## 3-hydroxydecanoyl-[acyl-carrier-protein] dehydratase (fabA) in Escherichia coli

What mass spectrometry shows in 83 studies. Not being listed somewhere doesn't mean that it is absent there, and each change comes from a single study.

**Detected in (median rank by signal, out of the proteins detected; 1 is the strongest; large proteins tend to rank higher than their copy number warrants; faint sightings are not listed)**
• cultured cells (Escherichia coli with Escherichia virus T7) [#65 of 2700 (1 study)]
• biofilm [#140 of 2100 (2 studies, 130 to 160)]
• cultured cells (Escherichia coli with Escherichia phage hildybeyeler) [#160 of 2400 (1 study)]
• cultured cells [#190 of 1600 (69 studies, middle half 110 to 300)]
• adhered cells [#170 of 1000 (1 study)]
• cultured cells (Escherichia coli with Eggerthella lenta) [#290 of 1300 (1 study)]
• cultured cells (Escherichia coli with Piromyces finnis) [#420 of 1600 (1 study)]
• SNU-C5 cells (Homo sapiens with Escherichia coli) [#5300 of 9100 (1 study)]

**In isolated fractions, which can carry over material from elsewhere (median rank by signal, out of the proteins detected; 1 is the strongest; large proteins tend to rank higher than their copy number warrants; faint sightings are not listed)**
• cultured cells, 20S particles [#72 of 1100 (1 study)]
• cultured cells, soluble fraction [#160 of 2100 (1 study)]
• cultured cells, 30S ribosomal particles [#120 of 1000 (1 study)]
• cultured cells, insoluble fraction [#180 of 1900 (3 studies, 170 to 320)]
• cultured cells, 40S particles [#150 of 1000 (1 study)]
• cultured cells, ribosomes [#120 of 660 (1 study)]
• cultured cells, extracellular vesicles [#150 of 750 (1 study)]
• cultured cells, inclusion bodies [#220 of 1100 (1 study)]
• cultured cells, 50S ribosomal particles [#220 of 860 (1 study)]
• cultured cells, membrane vesicles, gradient fraction 10 [#270 of 1100 (1 study)]
• cultured cells, membrane vesicles, gradient fraction 11 [#350 of 1900 (1 study)]
• cultured cells, membrane vesicles [#340 of 1500 (1 study)]
• cultured cells, OOPS interphase [#300 of 1100 (1 study)]
• cultured cells, protein aggregates [#450 of 2400 (1 study)]
• cultured cells, membrane vesicles, gradient fraction 8 [#440 of 2000 (1 study)]
• cultured cells, membrane vesicles, gradient fraction 7 [#500 of 2000 (1 study)]

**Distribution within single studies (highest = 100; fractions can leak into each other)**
• fractions of cultured cells: membrane vesicles, gradient fraction 11 100, membrane vesicles 89, membrane vesicles, gradient fraction 10 84, membrane vesicles, gradient fraction 8 84, down to membrane vesicles, gradient fraction 3 32

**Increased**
• 90 min outgrowth vs stationary phase (0 min) — Escherichia coli K-12 cells growing in LB — 1.7-fold (n=2)
• miaA deletion vs wild type — extraintestinal pathogenic Escherichia coli strain UTI89 grown in LB to mid-log phase — 1.5-fold (n=3)
• hfq deletion vs wild type — Escherichia coli K-12 MG1655 cells grown in Gutnick minimal medium and nitrogen-starved for 24 h — 1.9-fold (n=3)
• 0.95 mM glyphosate from start (chronic) vs vehicle control — Escherichia coli K-12 MG1655 cultures in minimal medium — 1.5-fold (n=3)
• corramycin (0.125x MIC) vs DMSO — Escherichia coli ATCC 25922 cells grown in LB to early stationary phase — 1.6-fold (n=4)
• EPEC-0 infection (2 h) vs uninfected — human SNU-C5 colorectal cancer cells — 8.1-fold (n=2)
• EPEC-1 infection (2 h) vs uninfected — human SNU-C5 colorectal cancer cells — 40-fold (n=2)
• EPEC-2 infection (2 h) vs uninfected — human SNU-C5 colorectal cancer cells — 33-fold (n=2)
• EPEC-1 TirAA infection (2 h) vs uninfected — human SNU-C5 colorectal cancer cells — 47-fold (n=2)

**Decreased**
• L31 deletion vs wild type — Escherichia coli K-12 MG1655 cells — 1.7-fold (n=3)
• periplasmic hGH production (DsbA signal peptide) vs empty vector — Escherichia coli W3110 Δrha cells carrying a rhamnose-inducible expression vector, grown in LB — 1.8-fold (n=3)
• periplasmic hGH production (OmpA signal peptide) vs empty vector — Escherichia coli W3110 Δrha cells carrying a rhamnose-inducible expression vector, grown in LB — 1.8-fold (n=3)
• ryhB deletion vs wild type, anaerobic growth — uropathogenic Escherichia coli CFT073 cells grown in MOPS glucose minimal medium — 2.4-fold (n=3)
• fur ryhB double deletion vs wild type, anaerobic growth — uropathogenic Escherichia coli CFT073 cells grown in MOPS glucose minimal medium — 2-fold (n=3)
• aerobic vs anaerobic growth, wild type — Escherichia coli K-12 MG1655 cells grown in MOPS glucose minimal medium — 2.8-fold (n=3)
• early stationary phase vs exponential phase — OOPS interphase (protein-RNA adducts) from UV-cross-linked Escherichia coli K-12 DH5α cells grown in M9LB medium — 1.3-fold (n=3)
• sdsR deletion vs wild type — Escherichia coli K-12 MG1655 cells grown in Gutnick minimal medium and nitrogen-starved for 24 h — 1.5-fold (n=3)
• reduced CM-AMP1 (sub-lethal) vs untreated — Escherichia coli K-12 cultures — 1.9-fold (n=5)
• lon E240K suppressor vs rnpA49 parent, both at 40 C — Escherichia coli K-12 MG1655 cultures — 1.5-fold (n=2)
• 5x rnpA49 amplification vs rnpA49 parent, both at 30 C — Escherichia coli K-12 MG1655 cultures — 1.8-fold (n=2)
• 5x rnpA49 amplification vs rnpA49 parent, both at 40 C — Escherichia coli K-12 MG1655 cultures — 2.5-fold (n=2)
• strain LY177 vs strain BW25113, both in glucose — Escherichia coli cells grown in M9 minimal medium — 1.9-fold (n=3)

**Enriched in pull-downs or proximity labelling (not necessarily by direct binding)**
• Ap3A photoaffinity probe with UV vs beads only — streptavidin pull-downs from wild-type Escherichia coli cell lysate — 4.6-fold (n=3)
• phosphohistidine analog probe pull-down vs methyl control probe pull-down — photoaffinity probe streptavidin pull-downs from Escherichia coli K-12 lysate — 2.1-fold (n=3)

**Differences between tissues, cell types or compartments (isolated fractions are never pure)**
• Tris/Triton X-100-soluble fraction vs Tris-soluble fraction — Escherichia coli K-12 MG1655 cells grown in LB to early stationary phase — 1.7-fold higher (n=3)
• outer membrane vesicles vs parent whole bacteria — Escherichia coli cultured cells — 5.9-fold higher (n=3)